**Proteome of primary adult human dermal fibroblasts cultured in naive human serum [1-448 of 5826]**

Commercial primary dermal fibroblasts from an adult donor were grown to about 70% confluence. They were then kept for 24 hours in medium without fetal calf serum, supplemented with 10% human serum drawn from volunteers before they ingested a fish cartilage hydrolysate. These cultures are the reference condition in a study of whether serum taken after ingestion of the hydrolysate, which combines marine collagen peptides and glycosaminoglycans, changes fibroblast behaviour relevant to wound healing.

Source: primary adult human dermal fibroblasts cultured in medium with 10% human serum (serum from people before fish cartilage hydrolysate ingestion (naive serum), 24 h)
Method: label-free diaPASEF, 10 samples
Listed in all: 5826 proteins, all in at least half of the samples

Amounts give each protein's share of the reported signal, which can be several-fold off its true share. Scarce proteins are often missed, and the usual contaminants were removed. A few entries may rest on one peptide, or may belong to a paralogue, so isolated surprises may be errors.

| symbol | abundance (%) |
| --- | --- |
| VIM | 2.6 |
| ACTB | 1.7 |
| TUBB4B | 1.3 |
| TUBA1B | 1.2 |
| PKM | 0.93 |
| FN1 | 0.92 |
| EEF1A1/EEF1A1P5 | 0.91 |
| ANXA2 | 0.86 |
| HSP90AB1 | 0.85 |
| UBB/UBC/RPS27A/… | 0.85 |
| ANXA5 | 0.75 |
| HSPA8 | 0.65 |
| GAPDH | 0.63 |
| TXN | 0.59 |
| LMNA | 0.5 |
| TPM2 | 0.49 |
| FLNA | 0.47 |
| RDX | 0.45 |
| ENO1 | 0.45 |
| PRDX1 | 0.43 |
| ACTN1 | 0.42 |
| TPM3 | 0.42 |
| ANXA1 | 0.41 |
| HSPB1 | 0.39 |
| CFL1 | 0.38 |
| ALDOA | 0.38 |
| HSPA1A/HSPA1B | 0.38 |
| LDHA | 0.37 |
| LGALS1 | 0.37 |
| PFN1 | 0.36 |
| EEF2 | 0.36 |
| RPS28 | 0.34 |
| ATP5F1B | 0.33 |
| HSP90AA1 | 0.33 |
| AHNAK | 0.33 |
| S100A11 | 0.32 |
| MYL12B/MYL12A | 0.32 |
| TMSB10 | 0.31 |
| PRDX6 | 0.31 |
| ACTA2 | 0.31 |
| RTN4 | 0.3 |
| MYL6 | 0.3 |
| VCL | 0.3 |
| TMSB4X | 0.29 |
| LDHB | 0.29 |
| PLEC | 0.29 |
| TUBB | 0.28 |
| CALR | 0.27 |
| YWHAE | 0.27 |
| MYH9 | 0.27 |
| YWHAQ | 0.27 |
| YWHAZ | 0.27 |
| ANPEP | 0.27 |
| PDIA3 | 0.26 |
| CALD1 | 0.26 |
| S100A6 | 0.26 |
| H4C1 | 0.26 |
| TAGLN | 0.26 |
| HSPA5 | 0.25 |
| EEF1D | 0.25 |
| RNH1 | 0.25 |
| TPM4 | 0.25 |
| H1-5 | 0.25 |
| H2BC12/H2BC12L/H2BC4 | 0.24 |
| ANXA6 | 0.24 |
| PPIB | 0.24 |
| TPI1 | 0.24 |
| FKBP1A | 0.24 |
| ACTG1 | 0.23 |
| ACTBL2 | 0.23 |
| RPSA2/RPSA | 0.23 |
| HNRNPA2B1 | 0.23 |
| HNRNPK | 0.22 |
| P4HB | 0.22 |
| CLTC | 0.22 |
| PGAM1 | 0.22 |
| HNRNPA1 | 0.22 |
| CALM1/CALM2/CALM3 | 0.21 |
| NME2 | 0.21 |
| CD44 | 0.2 |
| RPS3 | 0.2 |
| RPS14 | 0.2 |
| MIF | 0.2 |
| RACK1 | 0.2 |
| GSTO1 | 0.19 |
| FSCN1 | 0.19 |
| S100A4 | 0.19 |
| NPM1 | 0.19 |
| RPLP2 | 0.19 |
| TUBB6 | 0.19 |
| HSP90B1 | 0.19 |
| NQO1 | 0.19 |
| PPIA | 0.18 |
| AKR1C1 | 0.18 |
| H1-3 | 0.18 |
| ARHGDIA | 0.18 |
| NCL | 0.18 |
| SERPINH1 | 0.18 |
| PCBP2 | 0.18 |
| PDIA6 | 0.17 |
| YBX1 | 0.17 |
| TKT | 0.17 |
| SH3BGRL3 | 0.16 |
| CALU | 0.16 |
| MDH1 | 0.16 |
| MYL9 | 0.16 |
| RPS12 | 0.16 |
| HNRNPH1 | 0.16 |
| VAT1 | 0.16 |
| MARCKS | 0.15 |
| HNRNPD | 0.15 |
| CAP1 | 0.15 |
| MYH10 | 0.15 |
| GDI2 | 0.15 |
| CLIC1 | 0.15 |
| CAVIN1 | 0.15 |
| VCP | 0.15 |
| ZYX | 0.15 |
| EEF1G | 0.15 |
| SYNCRIP | 0.14 |
| H2AC20/H2AC18 | 0.14 |
| ACTR2 | 0.14 |
| ACTN4 | 0.14 |
| HSPA9 | 0.14 |
| PEBP1 | 0.14 |
| HSPA2 | 0.14 |
| GSTP1 | 0.14 |
| TRIM28 | 0.13 |
| CAPZB | 0.13 |
| ATP5F1A | 0.13 |
| EIF4A1 | 0.13 |
| TPM1 | 0.13 |
| UGDH | 0.13 |
| UBA1 | 0.13 |
| SEPTIN9 | 0.13 |
| CAV1 | 0.13 |
| YWHAB | 0.13 |
| TAGLN2 | 0.13 |
| DDX5 | 0.13 |
| RPS18 | 0.13 |
| NONO | 0.12 |
| RPLP0 | 0.12 |
| CD63 | 0.12 |
| CANX | 0.12 |
| ITGB1 | 0.12 |
| RPS13 | 0.12 |
| MDH2 | 0.12 |
| PDIA4 | 0.11 |
| CKAP4 | 0.11 |
| PCBP1 | 0.11 |
| MSN | 0.11 |
| APOE | 0.11 |
| LMNB2 | 0.11 |
| PLS3 | 0.11 |
| RPS19 | 0.11 |
| GSN | 0.11 |
| CTSD | 0.11 |
| CAPG | 0.11 |
| XRCC6 | 0.11 |
| RPL6 | 0.11 |
| STMN1 | 0.11 |
| CCT2 | 0.11 |
| RPN1 | 0.11 |
| PGK1 | 0.1 |
| NIBAN2 | 0.1 |
| RAB11A | 0.1 |
| PA2G4 | 0.1 |
| VDAC1 | 0.1 |
| RAN | 0.1 |
| CCT8 | 0.1 |
| MAPK1IP1L | 0.1 |
| NACA | 0.1 |
| STIP1 | 0.1 |
| RRBP1 | 0.1 |
| PARK7 | 0.099 |
| RPL22 | 0.099 |
| RPL13 | 0.098 |
| HSPD1 | 0.098 |
| RPL12 | 0.095 |
| YWHAH | 0.094 |
| MVP | 0.093 |
| MAP4 | 0.093 |
| HSPE1 | 0.093 |
| WDR1 | 0.092 |
| YWHAG | 0.092 |
| NEDD8 | 0.091 |
| RPL7 | 0.091 |
| SRSF1 | 0.091 |
| RPS20 | 0.091 |
| HNRNPM | 0.09 |
| PLIN3 | 0.089 |
| C3 | 0.089 |
| TGM2 | 0.089 |
| PRDX4 | 0.088 |
| RPS21 | 0.088 |
| GLUD1 | 0.088 |
| TLN1 | 0.088 |
| RPS10 | 0.088 |
| HNRNPA3 | 0.086 |
| RCN1 | 0.086 |
| SEPTIN7 | 0.086 |
| SERPINB6 | 0.086 |
| IPO5 | 0.085 |
| NAP1L1 | 0.085 |
| PPP2CA | 0.085 |
| AHCY | 0.084 |
| EEF1B2 | 0.084 |
| CCT3 | 0.084 |
| LASP1 | 0.083 |
| FKBP10 | 0.083 |
| HDLBP | 0.082 |
| ERP29 | 0.081 |
| RCN3 | 0.081 |
| TXNRD1 | 0.081 |
| SLC25A3 | 0.081 |
| DDX3X | 0.08 |
| RPL11 | 0.08 |
| PGD | 0.08 |
| SLC25A6 | 0.079 |
| FLNB | 0.079 |
| RAB1B | 0.079 |
| DYNLL1/DYNLL2 | 0.079 |
| NT5E | 0.078 |
| VDAC2 | 0.077 |
| PABPC1 | 0.077 |
| TXNDC5 | 0.076 |
| SPTAN1 | 0.076 |
| RAB5C | 0.076 |
| PPP1CB | 0.076 |
| APEX1 | 0.075 |
| RPL4 | 0.075 |
| RAB7A | 0.074 |
| PGRMC1 | 0.074 |
| CSTB | 0.074 |
| ARHGAP1 | 0.074 |
| LRRC59 | 0.073 |
| ARPC4 | 0.073 |
| RPL5 | 0.073 |
| KHSRP | 0.073 |
| DBN1 | 0.073 |
| EIF3C | 0.072 |
| MAP1B | 0.072 |
| GANAB | 0.072 |
| ILF3 | 0.072 |
| SUB1 | 0.072 |
| OAT | 0.071 |
| DHX9 | 0.071 |
| HNRNPU | 0.071 |
| MT-CO2 | 0.07 |
| UBE2V1 | 0.07 |
| BSG | 0.07 |
| CAPZA1 | 0.07 |
| PHB1 | 0.07 |
| ATP5F1D | 0.07 |
| PSMB1 | 0.069 |
| CLU | 0.069 |
| DPYSL2 | 0.069 |
| PSMD2 | 0.068 |
| ANXA13 | 0.068 |
| SOD1 | 0.068 |
| PSMA1 | 0.068 |
| TUBB2A | 0.068 |
| SEC23A | 0.068 |
| SEPTIN11 | 0.068 |
| FASN | 0.067 |
| ERH | 0.067 |
| UBE2N | 0.066 |
| FUBP1 | 0.066 |
| ARF3/ARF1 | 0.066 |
| RPL15 | 0.066 |
| ALDOC | 0.066 |
| NAP1L4 | 0.065 |
| DHX29 | 0.065 |
| FBLN1 | 0.065 |
| KPNB1 | 0.065 |
| COL1A2 | 0.065 |
| FH | 0.065 |
| RPL17 | 0.065 |
| G6PD | 0.064 |
| BANF1 | 0.064 |
| HNRNPC | 0.064 |
| COPA | 0.064 |
| RPL8 | 0.063 |
| RPS9 | 0.063 |
| RBMX | 0.063 |
| PPP2R1A | 0.063 |
| HNRNPDL | 0.062 |
| PCNA | 0.062 |
| RPL27A | 0.062 |
| DCTN2 | 0.062 |
| HMGB1 | 0.062 |
| STRAP | 0.061 |
| SEC61B | 0.061 |
| COPB2 | 0.061 |
| MTHFD1 | 0.06 |
| LMO7 | 0.06 |
| RPL27 | 0.06 |
| DBI | 0.06 |
| EIF3G | 0.06 |
| HSPA4 | 0.06 |
| IQGAP1 | 0.06 |
| SND1 | 0.06 |
| RPL14 | 0.059 |
| ST13 | 0.059 |
| RPL7A | 0.059 |
| COPB1 | 0.059 |
| DYNC1H1 | 0.059 |
| BASP1 | 0.059 |
| RPL19 | 0.059 |
| MYOF | 0.059 |
| ACLY | 0.058 |
| RPL3 | 0.058 |
| ETHE1 | 0.058 |
| EIF4H | 0.058 |
| TALDO1 | 0.057 |
| ATP1A1 | 0.057 |
| SUMO3 | 0.057 |
| HYOU1 | 0.057 |
| RHOA | 0.057 |
| VARS1 | 0.057 |
| USP14 | 0.056 |
| TMPO | 0.056 |
| ACTR3 | 0.056 |
| PRDX5 | 0.056 |
| EIF1B/EIF1 | 0.056 |
| PRKCSH | 0.055 |
| DDX39B | 0.055 |
| RPS6 | 0.055 |
| RPS27L | 0.055 |
| PALLD | 0.055 |
| PUF60 | 0.055 |
| AKR1B1 | 0.055 |
| MAT2A | 0.055 |
| CTTN | 0.055 |
| ARPC3 | 0.054 |
| SET | 0.054 |
| ANXA11 | 0.054 |
| HNRNPH3 | 0.054 |
| GNB2 | 0.054 |
| RPS27 | 0.053 |
| EIF2S1 | 0.053 |
| YBX3 | 0.053 |
| NUDC | 0.053 |
| RPS15 | 0.053 |
| LIMA1 | 0.053 |
| SNRPD3 | 0.053 |
| VAPA | 0.052 |
| PSMA3 | 0.052 |
| PSME1 | 0.052 |
| SNRNP70 | 0.052 |
| GARS1 | 0.052 |
| THY1 | 0.052 |
| RPS4X | 0.052 |
| CAPRIN1 | 0.052 |
| CCT4 | 0.052 |
| FUS | 0.052 |
| G3BP1 | 0.052 |
| CSRP1 | 0.051 |
| ASPH | 0.051 |
| KHDRBS1 | 0.051 |
| CLTA | 0.051 |
| EZR | 0.051 |
| CLIC4 | 0.051 |
| GNAI2 | 0.051 |
| SERBP1 | 0.051 |
| RANGAP1 | 0.05 |
| GPI | 0.05 |
| CCT5 | 0.05 |
| PSMB4 | 0.05 |
| PFN2 | 0.05 |
| DAD1 | 0.05 |
| PSMA7 | 0.05 |
| CS | 0.05 |
| BAG2 | 0.05 |
| RPL23 | 0.049 |
| PSMD11 | 0.049 |
| AP1B1 | 0.049 |
| ARF4 | 0.049 |
| TBCA | 0.049 |
| GLRX3 | 0.048 |
| UBE2D3/UBE2D2 | 0.048 |
| TAF15 | 0.048 |
| STT3A | 0.048 |
| ACTR1A | 0.048 |
| PRDX3 | 0.048 |
| RPS2 | 0.048 |
| CBR1 | 0.048 |
| ATIC | 0.048 |
| PDCD6IP | 0.048 |
| PLP2 | 0.048 |
| UBE2V2 | 0.048 |
| GPX8 | 0.047 |
| EWSR1 | 0.047 |
| CYB5R3 | 0.047 |
| ELAVL1 | 0.047 |
| RPS11 | 0.047 |
| ANXA7 | 0.047 |
| UGP2 | 0.046 |
| PRDX2 | 0.046 |
| ETFB | 0.046 |
| TNPO1 | 0.046 |
| ARL6IP5 | 0.046 |
| EPRS1 | 0.046 |
| CCT7 | 0.046 |
| MTHFS | 0.045 |
| CDC37 | 0.045 |
| C4A | 0.045 |
| PHGDH | 0.045 |
| NAGK | 0.045 |
| PSMC3 | 0.044 |
| PDLIM7 | 0.044 |
| TUBB3 | 0.044 |
| COX17 | 0.044 |
| HADHB | 0.043 |
| COL1A1 | 0.043 |
| CSDE1 | 0.043 |
| ACO2 | 0.043 |
| NARS1 | 0.043 |
| KIF5B | 0.043 |
| AHNAK2 | 0.043 |
| PSMC2 | 0.043 |
| TCP1 | 0.042 |
| VPS35 | 0.042 |
| YARS1 | 0.042 |
| RPS3A | 0.042 |
| PTBP1 | 0.042 |
| PYGB | 0.042 |
| LGALS3 | 0.042 |
| DLST | 0.042 |
| COPG1 | 0.042 |
| RPL9 | 0.042 |
| PDLIM1 | 0.042 |
| HNRNPR | 0.041 |
| HM13 | 0.041 |
| GDI1 | 0.041 |
| SLC3A2 | 0.041 |
| QARS1 | 0.041 |
| AP2A1 | 0.041 |
| RAB3B | 0.041 |
| CNN3 | 0.041 |
| HTRA1 | 0.041 |
| ECM1 | 0.041 |
| SEC13 | 0.041 |
| RPS5 | 0.041 |
| IKBIP | 0.04 |
| CRYAB | 0.04 |
| CAPN2 | 0.04 |
| SCARB2 | 0.04 |

The most abundant proteins are typical of cultured mesenchymal cells: vimentin, cytoplasmic actin and tubulins, fibronectin, glycolytic enzymes such as pyruvate kinase, GAPDH and enolase, and the HSP70 and HSP90 chaperones. Smooth muscle actin (ACTA2), tropomyosin beta and filamin A point to the contractile, myofibroblast-like character that dermal fibroblasts often take on in culture. Because the cells were exposed to human serum before lysis, some serum proteins may have stayed bound to the monolayer despite washing. All ten replicates are cultures of fibroblasts from the same single donor, each exposed to serum from a different volunteer.